**Actin, cytoplasmic 2 (actg1) in Xenopus laevis**

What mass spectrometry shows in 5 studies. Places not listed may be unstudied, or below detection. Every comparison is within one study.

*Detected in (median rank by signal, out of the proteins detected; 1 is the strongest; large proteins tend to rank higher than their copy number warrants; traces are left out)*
• oocytes [rank 180 of 5100 (1 study)]

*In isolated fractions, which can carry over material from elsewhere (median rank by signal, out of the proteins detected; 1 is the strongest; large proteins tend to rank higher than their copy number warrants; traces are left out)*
• egg extract, chromatin [rank 1 of 1100 (3 studies)]
• egg extract, sucrose gradient fraction [rank 4 of 2000 (1 study)]

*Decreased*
• chromatin-bound proteins from sperm chromatin incubated in Xenopus laevis egg extract; Rev1 depletion vs mock depletion, on UV-C treated sperm chromatin: 2.6× (n=4)